# Zfp746 (Zinc finger protein 746) in Mus musculus [A0A0N4SWG2]

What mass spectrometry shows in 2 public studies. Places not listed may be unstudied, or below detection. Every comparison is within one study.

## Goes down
• splenic CD23+ B cells from mice, purified and stimulated in vitro | TLR9 ligand added vs none, in wild-type B cells stimulated with anti-IgM and anti-CD40 | 1.3× (n=4)
• splenic CD23+ B cells from mice, purified and stimulated in vitro | TLR9 ligand added vs none, in Rock1 knockout B cells stimulated with anti-IgM and anti-CD40 | 1.4× (n=4)

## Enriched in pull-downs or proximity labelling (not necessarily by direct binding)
• streptavidin pull-downs from mouse gastruloids expressing a p300 proximity-labelling fusion | biotin-labelled p300 proximity pull-down vs no-biotin control | quantified only in Plus biotin (n=3)